**CSLG3, Cellulose synthase-like protein G3 in Arabidopsis thaliana**

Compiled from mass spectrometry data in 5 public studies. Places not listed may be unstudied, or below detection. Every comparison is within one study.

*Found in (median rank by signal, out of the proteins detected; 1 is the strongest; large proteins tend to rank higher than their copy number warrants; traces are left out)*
  leaf epidermis (Arabidopsis thaliana with Fusarium graminearum) | rank 1900 of 3600 (1 study)
  leaf epidermis | rank 2000 of 3700 (1 study)
  leaf | rank 2000 of 3100 (1 study)
  shoot | rank 3900 of 6100 (2 studies, 3600 to 4100)
  seed | rank 4900 of 7800 (1 study)